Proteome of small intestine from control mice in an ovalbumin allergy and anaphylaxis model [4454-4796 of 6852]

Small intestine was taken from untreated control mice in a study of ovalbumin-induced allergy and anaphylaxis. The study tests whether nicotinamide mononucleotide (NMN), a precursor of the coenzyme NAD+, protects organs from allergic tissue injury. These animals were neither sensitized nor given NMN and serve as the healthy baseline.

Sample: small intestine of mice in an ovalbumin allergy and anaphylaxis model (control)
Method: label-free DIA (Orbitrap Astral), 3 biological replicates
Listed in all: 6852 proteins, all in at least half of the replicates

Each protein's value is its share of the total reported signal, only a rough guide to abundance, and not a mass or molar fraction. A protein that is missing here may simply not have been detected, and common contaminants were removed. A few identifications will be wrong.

4454. Solute carrier family 35 member F6 (Slc35f6) [22 ppm]
4455. Protein RRP5 homolog (Pdcd11) [22 ppm]
4456. Ensconsin (Map7) [22 ppm]
4457. Glycerophosphodiester phosphodiesterase 1 (Gde1) [22 ppm]
4458. Zinc transporter ZIP4 (Slc39a4) [22 ppm]
4459. Thioredoxin-related transmembrane protein 4 (Tmx4) [22 ppm]
4460. Guanylate cyclase soluble subunit beta-1 (Gucy1b1) [22 ppm]
4461. Chromatin modification-related protein MEAF6 (Meaf6) [22 ppm]
4462. Target of rapamycin complex 2 subunit MAPKAP1 (Mapkap1) [22 ppm]
4463. Immunoglobulin kappa chain variable 9-120 (Igkv9-120) [22 ppm]
4464. Proto-oncogene c-Rel (Rel) [22 ppm]
4465. Mitofusin-1 (Mfn1) [22 ppm]
4466. Ubiquinol-cytochrome-c reductase complex assembly factor 3 (Uqcc3) [22 ppm]
4467. Immunoglobulin superfamily member 3 (Igsf3) [22 ppm]
4468. Ethanolamine-phosphate phospho-lyase (Etnppl) [22 ppm]
4469. Damage-control phosphatase ARMT1 (Armt1) [22 ppm]
4470. Cohesin subunit SA-1 (Stag1) [22 ppm]
4471. RNA polymerase II-associated factor 1 homolog (Paf1) [22 ppm]
4472. High affinity cationic amino acid transporter 1 (Slc7a1) [22 ppm]
4473. Trans-Golgi network integral membrane protein 1 (Tgoln1/Tgoln2) [22 ppm]
4474. DNA ligase 3 (Lig3) [22 ppm]
4475. Solute carrier family 22 member 1 (Slc22a1) [22 ppm]
4476. Vacuolar ATPase assembly integral membrane protein Vma21 (Vma21) [22 ppm]
4477. Mitogen-activated protein kinase 9 (Mapk9) [22 ppm]
4478. GDP-Man:Man(3)GlcNAc(2)-PP-Dol alpha-1,2-mannosyltransferase (Alg11) [22 ppm]
4479. U4/U6 small nuclear ribonucleoprotein Prp3 (Prpf3) [22 ppm]
4480. Dimethyladenosine transferase (Dimt1) [22 ppm]
4481. DCN1-like protein 5 (Dcun1d5) [22 ppm]
4482. Dynein axonemal assembly factor 10 (Dnaaf10) [22 ppm]
4483. Tubulin polymerization-promoting protein (Tppp) [22 ppm]
4484. Mitochondrial import receptor subunit TOM40B (Tomm40l) [22 ppm]
4485. Dedicator of cytokinesis protein 8 (Dock8) [22 ppm]
4486. Integrin-linked kinase-associated serine/threonine phosphatase 2C (Ilkap) [22 ppm]
4487. Pyrroline-5-carboxylate reductase 1, mitochondrial (Pycr1) [22 ppm]
4488. E3 ubiquitin-protein ligase RNF114 (Rnf114) [22 ppm]
4489. Transmembrane protein 245 (Tmem245) [22 ppm]
4490. H/ACA ribonucleoprotein complex subunit 3 (Nop10) [22 ppm]
4491. Nuclear cap-binding protein subunit 2 (Ncbp2) [22 ppm]
4492. Breakpoint cluster region protein (Bcr) [22 ppm]
4493. Nexilin (Nexn) [22 ppm]
4494. Integrator complex subunit 13 (IntS13) [22 ppm]
4495. Phosphatidylinositol 5-phosphate 4-kinase type-2 alpha (Pip4k2a) [22 ppm]
4496. WW domain-binding protein 11 (Wbp11) [22 ppm]
4497. Sterol 26-hydroxylase, mitochondrial (Cyp27a1) [22 ppm]
4498. Tudor-interacting repair regulator protein (Nudt16l1) [22 ppm]
4499. Beta-1,3-glucosyltransferase (B3glct) [22 ppm]
4500. Cell adhesion molecule 1 (Cadm1) [22 ppm]
4501. Huntingtin-interacting protein K (Hypk) [22 ppm]
4502. Prolyl 3-hydroxylase 1 (P3h1) [22 ppm]
4503. Guanine nucleotide-binding protein G(I)/G(S)/G(O) subunit gamma-4 (Gng4) [22 ppm]
4504. Equilibrative nucleoside transporter 1 (Slc29a1) [22 ppm]
4505. Late secretory pathway protein AVL9 homolog (Avl9) [22 ppm]
4506. DDB1- and CUL4-associated factor 11 (Dcaf11) [22 ppm]
4507. Ankyrin repeat domain-containing protein 40 (Ankrd40) [22 ppm]
4508. Tax1-binding protein 1 homolog (Tax1bp1) [22 ppm]
4509. Lymphokine-activated killer T-cell-originated protein kinase (Pbk) [22 ppm]
4510. GTPase IMAP family member GIMD1 (Gimd1) [22 ppm]
4511. Thioredoxin domain-containing protein 9 (Txndc9) [22 ppm]
4512. Replication factor C subunit 4 (Rfc4) [21 ppm]
4513. Negative elongation factor B (Nelfb) [21 ppm]
4514. Serine/threonine-protein kinase 3 (Stk3) [21 ppm]
4515. Pyroglutamyl-peptidase 1 (Pgpep1) [21 ppm]
4516. CST complex subunit TEN1 (Ten1) [21 ppm]
4517. Endoplasmic reticulum junction formation protein lunapark (Lnpk) [21 ppm]
4518. Mitotic spindle assembly checkpoint protein MAD1 (Mad1l1) [21 ppm]
4519. Tetraspanin-9 (Tspan9) [21 ppm]
4520. MHC class II regulatory factor RFX1 (Rfx1) [21 ppm]
4521. Tyrosine-protein kinase HCK (Hck) [21 ppm]
4522. Interferon-activable protein 211 (Ifi211) [21 ppm]
4523. Pleckstrin homology domain-containing family A member 7 (Plekha7) [21 ppm]
4524. Corrinoid adenosyltransferase MMAB (Mmab) [21 ppm]
4525. Atypical kinase COQ8B, mitochondrial (Coq8b) [21 ppm]
4526. Vacuolar protein sorting-associated protein 4A (Vps4a) [21 ppm]
4527. Ig heavy chain V-III region J606 (P01801) [21 ppm]
4528. Transmembrane protein 263 (Tmem263) [21 ppm, detected in 2 of 3]
4529. Diphthine methyl ester synthase (Dph5) [21 ppm]
4530. Integrator complex subunit 14 (Ints14) [21 ppm]
4531. Transcription factor Dp-1 (Tfdp1) [21 ppm]
4532. Nuclear distribution protein nudE-like 1 (Ndel1) [21 ppm]
4533. Mediator of RNA polymerase II transcription subunit 16 (Med16) [21 ppm]
4534. Chloride channel protein 2 (Clcn2) [21 ppm]
4535. DNA polymerase delta catalytic subunit (Pold1) [21 ppm]
4536. Tubulin-specific chaperone C (Tbcc) [21 ppm]
4537. Sperm-associated antigen 7 (Spag7) [21 ppm]
4538. Coiled-coil domain-containing protein 124 (Ccdc124) [21 ppm]
4539. C-Jun-amino-terminal kinase-interacting protein 4 (Spag9) [21 ppm]
4540. Protein mono-ADP-ribosyltransferase PARP12 (Parp12) [21 ppm]
4541. Gamma-tubulin complex component 2 (Tubgcp2) [21 ppm]
4542. Neurobeachin-like protein 2 (Nbeal2) [21 ppm]
4543. Acid sphingomyelinase-like phosphodiesterase 3b (Smpdl3b) [21 ppm]
4544. Carbonic anhydrase 14 (Ca14) [21 ppm]
4545. B-cell CLL/lymphoma 7 protein family member C (Bcl7c) [21 ppm]
4546. Proliferation marker protein Ki-67 (Mki67) [21 ppm]
4547. Proton-coupled zinc antiporter SLC30A5 (Slc30a5) [21 ppm]
4548. SPARC-like protein 1 (Sparcl1) [21 ppm]
4549. Ephexin-1 (Ngef) [21 ppm]
4550. Actin nucleation-promoting factor WASL (Wasl) [21 ppm]
4551. Secretory carrier-associated membrane protein 1 (Scamp1) [21 ppm]
4552. Periodic tryptophan protein 1 homolog (Pwp1) [21 ppm]
4553. WD repeat domain phosphoinositide-interacting protein 3 (Wdr45b) [21 ppm]
4554. Vesicle-associated membrane protein 8 (Vamp8) [21 ppm]
4555. Nucleolar protein 11 (Nol11) [21 ppm]
4556. Glucosamine-6-phosphate deaminase 2 (Gnpda2) [21 ppm]
4557. Striatin-interacting protein 1 (Strip1) [21 ppm]
4558. Mannose-binding protein C (Mbl2) [21 ppm]
4559. Ergosterol biosynthetic protein 28 homolog (Erg28) [21 ppm]
4560. Rho GTPase-activating protein 21 (Arhgap21) [21 ppm]
4561. Mixed lineage kinase domain-like protein (Mlkl) [21 ppm]
4562. Liver carboxylesterase 1 (Ces1) [21 ppm]
4563. Choline transporter-like protein 2 (Slc44a2) [21 ppm]
4564. TOX high mobility group box family member 4 (Tox4) [21 ppm]
4565. Nuclear ubiquitous casein and cyclin-dependent kinase substrate 1 (Nucks1) [21 ppm]
4566. ATP-dependent RNA helicase DDX54 (Ddx54) [21 ppm]
4567. WD repeat-containing protein 3 (Wdr3) [21 ppm]
4568. Trafficking protein particle complex subunit 2 (Trappc2) [21 ppm]
4569. Sorting nexin-17 (Snx17) [21 ppm]
4570. Ferritin light chain 1 (Ftl1) [21 ppm]
4571. Arginyl-tRNA--protein transferase 1 (Ate1) [21 ppm]
4572. E3 ubiquitin-protein ligase TRIM32 (Trim32) [21 ppm]
4573. RNA-binding protein 10 (Rbm10) [21 ppm]
4574. Small ribosomal subunit protein mS25 (Mrps25) [21 ppm]
4575. Peptidyl-prolyl cis-trans isomerase-like 3 (Ppil3) [21 ppm]
4576. Guanylate cyclase soluble subunit alpha-1 (Gucy1a1) [21 ppm]
4577. Mediator of RNA polymerase II transcription subunit 17 (Med17) [21 ppm]
4578. Pirin (Pir) [21 ppm]
4579. Protein HID1 (Hid1) [21 ppm]
4580. Cytokine receptor-like factor 3 (Crlf3) [21 ppm]
4581. M-phase phosphoprotein 8 (Mphosph8) [21 ppm]
4582. 5'-AMP-activated protein kinase catalytic subunit alpha-2 (Prkaa2) [21 ppm]
4583. Podocan (Podn) [21 ppm]
4584. G-protein coupled receptor-associated protein LMBRD2 (Lmbrd2) [21 ppm]
4585. Armadillo repeat-containing protein 6 (Armc6) [21 ppm]
4586. Myosin phosphatase Rho-interacting protein (Mprip) [21 ppm]
4587. Carboxylesterase 1E (Ces1e) [21 ppm]
4588. Nuclear inhibitor of protein phosphatase 1 (Ppp1r8) [21 ppm]
4589. Trafficking protein particle complex subunit 9 (Trappc9) [21 ppm]
4590. Plexin-B3 (Plxnb3) [21 ppm]
4591. Vacuolar fusion protein MON1 homolog A (Mon1a) [21 ppm]
4592. Kinase suppressor of Ras 1 (Ksr1) [21 ppm]
4593. Peroxisomal membrane protein PMP34 (Slc25a17) [21 ppm]
4594. Oxysterol-binding protein-related protein 2 (Osbpl2) [21 ppm]
4595. BolA-like protein 2 (Bola2) [21 ppm]
4596. Tropomodulin-2 (Tmod2) [21 ppm]
4597. C-C motif chemokine 25 (Ccl25) [21 ppm]
4598. Thrombospondin-1 (Thbs1) [21 ppm]
4599. Phosphatidate cytidylyltransferase, mitochondrial (Tamm41) [21 ppm]
4600. Peroxisomal targeting signal 1 receptor (Pex5) [21 ppm]
4601. Dephospho-CoA kinase domain-containing protein (Dcakd) [21 ppm]
4602. ADP-ribosylation factor-like protein 2 (Arl2) [21 ppm]
4603. Anaphase-promoting complex subunit 4 (Anapc4) [21 ppm]
4604. WD repeat-containing protein 20 (Wdr20) [20 ppm]
4605. G-rich sequence factor 1 (Grsf1) [20 ppm]
4606. Sister chromatid cohesion protein DCC1 (DSCC1) [20 ppm]
4607. 3-oxoacyl-[acyl-carrier-protein] reductase (Cbr4) [20 ppm]
4608. Rho guanine nucleotide exchange factor 5 (Arhgef5) [20 ppm]
4609. Pachytene checkpoint protein 2 homolog (Trip13) [20 ppm]
4610. U3 small nucleolar ribonucleoprotein protein IMP4 (Imp4) [20 ppm]
4611. Endothelial protein C receptor (Procr) [20 ppm]
4612. EEF1A lysine methyltransferase 1 (Eef1akmt1) [20 ppm]
4613. Casein kinase II subunit alpha' (Csnk2a2) [20 ppm]
4614. Heparan sulfate 2-O-sulfotransferase 1 (Hs2st1) [20 ppm]
4615. Arylsulfatase B (Arsb) [20 ppm]
4616. Anaphase-promoting complex subunit 5 (Anapc5) [20 ppm]
4617. Bcl-2-associated transcription factor 1 (Bclaf1) [20 ppm]
4618. Transmembrane protein 98 (Tmem98) [20 ppm]
4619. Serine/arginine-rich splicing factor 9 (Srsf9) [20 ppm]
4620. EGF-containing fibulin-like extracellular matrix protein 2 (Efemp2) [20 ppm]
4621. Elongator complex protein 2 (Elp2) [20 ppm]
4622. Trafficking protein particle complex subunit 6A (Trappc6a) [20 ppm]
4623. RanBP-type and C3HC4-type zinc finger-containing protein 1 (Rbck1) [20 ppm]
4624. Podocalyxin (Podxl) [20 ppm]
4625. Neutrophil cytosol factor 4 (Ncf4) [20 ppm]
4626. Extracellular superoxide dismutase [Cu-Zn] (Sod3) [20 ppm]
4627. Carnosine N-methyltransferase (Carnmt1) [20 ppm]
4628. Ankyrin repeat domain-containing protein 17 (Ankrd17) [20 ppm]
4629. RNA-binding protein 27 (Rbm27) [20 ppm]
4630. Protein pelota homolog (Pelo) [20 ppm]
4631. Uridine-cytidine kinase 1 (Uck1) [20 ppm]
4632. LYR motif-containing protein 4 (Lyrm4) [20 ppm]
4633. Cytoplasmic phosphatidylinositol transfer protein 1 (Pitpnc1) [20 ppm]
4634. DNA topoisomerase 3-beta-1 (Top3b) [20 ppm]
4635. Gamma-enolase (Eno2) [20 ppm]
4636. HIG1 domain family member 1A, mitochondrial (Higd1a) [20 ppm]
4637. Trefoil factor 1 (Tff1) [20 ppm]
4638. Heat shock 70 kDa protein 14 (Hspa14) [20 ppm]
4639. Nucleolar protein 6 (Nol6) [20 ppm]
4640. Epithelial splicing regulatory protein 2 (Esrp2) [20 ppm]
4641. Derlin-2 (Derl2) [20 ppm]
4642. pre-mRNA 3' end processing protein WDR33 (Wdr33) [20 ppm]
4643. Glucose-induced degradation protein 8 homolog (Gid8) [20 ppm]
4644. E3 ubiquitin-protein ligase ARIH2 (Arih2) [20 ppm]
4645. Probable ATP-dependent RNA helicase DDX20 (Ddx20) [20 ppm]
4646. Nuclear receptor subfamily 1 group D member 1 (Nr1d1) [20 ppm]
4647. Ubiquinone biosynthesis O-methyltransferase, mitochondrial (Coq3) [20 ppm]
4648. Kinesin-like protein KIF13A (Kif13a) [20 ppm]
4649. BRCA1-associated protein (Brap) [20 ppm]
4650. Maspardin (Spg21) [20 ppm]
4651. Exocyst complex component 3 (Exoc3) [20 ppm]
4652. DNA polymerase epsilon subunit 3 (Pole3) [20 ppm]
4653. Heparan-alpha-glucosaminide N-acetyltransferase (Hgsnat) [20 ppm]
4654. Mediator of RNA polymerase II transcription subunit 14 (Med14) [20 ppm]
4655. MICOS complex subunit Mic25 (Chchd6) [20 ppm]
4656. Ladinin-1 (Lad1) [20 ppm]
4657. Mitochondrial import receptor subunit TOM34 (Tomm34) [20 ppm]
4658. Peptidyl-glycine alpha-amidating monooxygenase (Pam) [20 ppm]
4659. Protein FAM76B (Fam76b) [20 ppm]
4660. Transmembrane protein 82 (Tmem82) [20 ppm]
4661. Tryptophan--tRNA ligase, mitochondrial (Wars2) [20 ppm]
4662. Dystrobrevin alpha (Dtna) [20 ppm]
4663. Conserved oligomeric Golgi complex subunit 3 (Cog3) [20 ppm]
4664. Serine/threonine-protein kinase TAO1 (Taok1) [20 ppm]
4665. Solute carrier family 25 member 35 (Slc25a35) [20 ppm]
4666. Cilia- and flagella-associated protein 20 (Cfap20) [20 ppm]
4667. Protein Aster-B (Gramd1b) [20 ppm]
4668. Retinol dehydrogenase 10 (Rdh10) [20 ppm]
4669. Receptor expression-enhancing protein 5 (Reep5) [20 ppm]
4670. Golgi-associated PDZ and coiled-coil motif-containing protein (Gopc) [20 ppm]
4671. Vitamin D3 receptor (Vdr) [20 ppm]
4672. Guanine nucleotide-binding protein-like 1 (Gnl1) [20 ppm]
4673. Schlafen family member 9 (Slfn9) [20 ppm]
4674. Translation initiation factor IF-3, mitochondrial (Mtif3) [20 ppm]
4675. Ubiquitin carboxyl-terminal hydrolase MINDY-1 (Mindy1) [20 ppm]
4676. Proteasome assembly chaperone 2 (Psmg2) [20 ppm]
4677. Molybdate-anion transporter (Mfsd5) [20 ppm]
4678. Alpha-ketoglutarate-dependent dioxygenase FTO (Fto) [20 ppm]
4679. Transmembrane 4 L6 family member 20 (Tm4sf20) [20 ppm]
4680. Serine/threonine-protein kinase WNK2 (Wnk2) [20 ppm]
4681. Protein phosphatase Slingshot homolog 3 (Ssh3) [20 ppm]
4682. DNA ligase 1 (Lig1) [20 ppm]
4683. E3 ubiquitin-protein ligase RMND5A (Rmnd5a) [20 ppm]
4684. Serine/threonine-protein kinase PAK 4 (Pak4) [20 ppm]
4685. Intersectin-1 (Itsn1) [20 ppm]
4686. Golgin subfamily A member 7 (Golga7) [20 ppm]
4687. Protein Njmu-R1 (Q9CYI0) [20 ppm]
4688. tRNA-dihydrouridine(47) synthase [NAD(P)(+)]-like (Dus3l) [20 ppm]
4689. Inactive C-alpha-formylglycine-generating enzyme 2 (Sumf2) [20 ppm]
4690. Myotubularin-related protein 12 (Mtmr12) [20 ppm]
4691. Bromodomain-containing protein 1 (Brd1) [20 ppm]
4692. Very long chain fatty acid elongase 5 (Elovl5) [20 ppm]
4693. Ubiquitin-conjugating enzyme E2 Q1 (Ube2q1) [20 ppm]
4694. Nucleoporin NDC1 (Ndc1) [20 ppm]
4695. Protein YIPF3 (Yipf3) [20 ppm]
4696. Sodium- and chloride-dependent transporter XTRP3A (Slc6a20a) [20 ppm]
4697. Enhancer of mRNA-decapping protein 3 (Edc3) [20 ppm]
4698. Arrestin domain-containing protein 1 (Arrdc1) [20 ppm]
4699. Target of Myb1 membrane trafficking protein (Tom1) [20 ppm]
4700. Mediator of RNA polymerase II transcription subunit 8 (Med8) [20 ppm]
4701. Mitochondrial nicotinamide adenine dinucleotide transporter SLC25A51 (Slc25a51) [20 ppm]
4702. Rho guanine nucleotide exchange factor 12 (Arhgef12) [20 ppm]
4703. U3 small nucleolar RNA-associated protein 15 homolog (Utp15) [20 ppm]
4704. Cytochrome b-245 light chain (Cyba) [20 ppm]
4705. Protein HGH1 homolog (Hgh1) [20 ppm]
4706. Pre-mRNA-splicing factor ISY1 homolog (Isy1) [20 ppm]
4707. 3-phosphoinositide-dependent protein kinase 1 (Pdpk1) [20 ppm]
4708. Large ribosomal subunit protein mL48 (Mrpl48) [20 ppm]
4709. Diacylglycerol lipase-beta (Daglb) [20 ppm]
4710. PH domain leucine-rich repeat-containing protein phosphatase 2 (Phlpp2) [20 ppm]
4711. [Pyruvate dehydrogenase (acetyl-transferring)] kinase isozyme 1, mitochondrial (Pdk1) [20 ppm]
4712. Na(+)/H(+) exchange regulatory cofactor NHE-RF4 (Nherf4) [20 ppm]
4713. Cotranscriptional regulator ARB2A (Arb2a) [20 ppm]
4714. 5-hydroxymethyl-dUMP N-hydrolase (Dnph1) [20 ppm]
4715. COMM domain-containing protein 2 (Commd2) [20 ppm]
4716. Adenosine 5'-monophosphoramidase HINT3 (Hint3) [20 ppm]
4717. Secreted frizzled-related protein 1 (Sfrp1) [20 ppm]
4718. Multiple coagulation factor deficiency protein 2 homolog (Mcfd2) [20 ppm]
4719. Junctophilin-2 (Jph2) [20 ppm]
4720. Zinc finger protein 592 (Znf592) [20 ppm]
4721. Probable E3 ubiquitin-protein ligase MID2 (Mid2) [20 ppm, detected in 2 of 3]
4722. 182 kDa tankyrase-1-binding protein (Tnks1bp1) [20 ppm]
4723. Golgi pH regulator (Gpr89) [20 ppm]
4724. Protein unc-93 homolog B1 (Unc93b1) [20 ppm]
4725. NF-kappa-B essential modulator (Ikbkg) [19 ppm]
4726. Regulator of nonsense transcripts 2 (Upf2) [19 ppm]
4727. Serine incorporator 5 (Serinc5) [19 ppm]
4728. Cyclin-dependent kinase 9 (Cdk9) [19 ppm]
4729. Inositol polyphosphate 1-phosphatase (Inpp1) [19 ppm]
4730. Activating signal cointegrator 1 complex subunit 1 (Ascc1) [19 ppm]
4731. Protein Noxp20 (Fam114a1) [19 ppm]
4732. Bridging integrator 3 (Bin3) [19 ppm]
4733. E3 ubiquitin-protein ligase TRIM47 (Trim47) [19 ppm]
4734. Nuclear receptor-binding protein (Nrbp1) [19 ppm]
4735. CCR4-NOT transcription complex subunit 3 (Cnot3) [19 ppm]
4736. Transmembrane protein 102 (Tmem102) [19 ppm]
4737. Phosphatidate phosphatase LPIN3 (Lpin3) [19 ppm]
4738. Coiled-coil domain-containing protein 85C (Ccdc85c) [19 ppm]
4739. Beta/gamma crystallin domain-containing protein 3 (Crybg3) [19 ppm]
4740. Neurabin-2 (Ppp1r9b) [19 ppm]
4741. Transmembrane protein 176B (Tmem176b) [19 ppm]
4742. Ubiquitin carboxyl-terminal hydrolase 19 (Usp19) [19 ppm]
4743. Tetraspanin-13 (Tspan13) [19 ppm]
4744. Rho GTPase-activating protein 27 (Arhgap27) [19 ppm]
4745. Long-chain-fatty-acid--CoA ligase 4 (Acsl4) [19 ppm]
4746. Protein PRRC2C (Prrc2c) [19 ppm]
4747. Pentatricopeptide repeat-containing protein 2, mitochondrial (Ptcd2) [19 ppm]
4748. Solute carrier family 35 member G1 (Slc35g1) [19 ppm]
4749. Indolethylamine N-methyltransferase (Inmt) [19 ppm]
4750. Protein phosphatase 1L (Ppm1l) [19 ppm]
4751. Probable ATP-dependent RNA helicase DDX47 (Ddx47) [19 ppm]
4752. Ephrin type-B receptor 4 (Ephb4) [19 ppm]
4753. Cell division cycle protein 23 homolog (Cdc23) [19 ppm]
4754. T-cell surface glycoprotein CD5 (Cd5) [19 ppm]
4755. PDZ domain-containing protein GIPC1 (Gipc1) [19 ppm]
4756. Retrovirus-related Env polyprotein from Fv-4 locus (Fv4) [19 ppm]
4757. Vesicle transport protein GOT1B (Golt1b) [19 ppm]
4758. Cyclin-dependent kinase inhibitor 1B (Cdkn1b) [19 ppm]
4759. Lipoyl amidotransferase LIPT1, mitochondrial (Lipt1) [19 ppm]
4760. Protein KTI12 homolog (Kti12) [19 ppm]
4761. Bromodomain-containing protein 3 (Brd3) [19 ppm]
4762. 60S ribosome subunit biogenesis protein NIP7 homolog (Nip7) [19 ppm]
4763. Calcium-binding protein 39-like (Cab39l) [19 ppm]
4764. Protein RUFY3 (Rufy3) [19 ppm]
4765. Ig heavy chain V region 3 (Ighv1-61) [19 ppm]
4766. Drebrin (Dbn1) [19 ppm]
4767. ER membrane protein complex subunit 5 (Mmgt1) [19 ppm]
4768. GPI ethanolamine phosphate transferase 3, catalytic subunit (Pigo) [19 ppm]
4769. Rab-3A-interacting protein (Rab3ip) [19 ppm]
4770. Mitochondrial calcium uniporter regulator 1 (Mcur1) [19 ppm]
4771. Ataxin-2 (Atxn2) [19 ppm]
4772. Liprin-beta-2 (Ppfibp2) [19 ppm]
4773. Coiled-coil domain-containing protein 127 (Ccdc127) [19 ppm]
4774. Signal-induced proliferation-associated protein 1 (Sipa1) [19 ppm]
4775. SRSF protein kinase 2 (Srpk2) [19 ppm]
4776. Structural maintenance of chromosomes protein 6 (Smc6) [19 ppm]
4777. Lipolysis-stimulated lipoprotein receptor (Lsr) [19 ppm]
4778. Protein FAM91A1 (Fam91a1) [19 ppm]
4779. COMM domain-containing protein 5 (Commd5) [19 ppm]
4780. Mitochondrial transcription rescue factor 1 (Mtres1) [19 ppm]
4781. Probable tRNA(His) guanylyltransferase (Thg1l) [19 ppm]
4782. Synaptophysin (Syp) [19 ppm]
4783. Arfaptin-2 (Arfip2) [19 ppm]
4784. DNA polymerase alpha subunit B (Pola2) [19 ppm]
4785. Bis(5'-adenosyl)-triphosphatase enpp4 (Enpp4) [19 ppm]
4786. Torsin-1A (Tor1a) [19 ppm]
4787. NADPH oxidase 2 (Cybb) [19 ppm]
4788. E3 ubiquitin-protein ligase RNF128 (Rnf128) [19 ppm]
4789. Pyrin and HIN domain-containing protein 1 (Pyhin1) [19 ppm]
4790. BAG family molecular chaperone regulator 4 (Bag4) [19 ppm]
4791. Tyrosyl-DNA phosphodiesterase 2 (Tdp2) [19 ppm]
4792. Mitochondrial import inner membrane translocase subunit Tim17-A (Timm17a) [19 ppm]
4793. Kinesin-like protein KIFC1 (Kifc1) [19 ppm]
4794. Protein FAM210B, mitochondrial (Fam210b) [19 ppm]
4795. Ras-related protein Rab-4A (Rab4a) [19 ppm]
4796. Phospholipid-transporting ATPase IF (Atp11b) [19 ppm]